## TG 18:1_18:2_26:0

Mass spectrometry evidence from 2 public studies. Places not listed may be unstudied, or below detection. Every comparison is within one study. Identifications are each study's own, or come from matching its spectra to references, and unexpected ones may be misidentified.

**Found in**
- blood plasma (Homo sapiens); 1 study
- inguinal adipose tissue (Mus musculus); 1 study
- perigonadal adipose tissue (Mus musculus); 1 study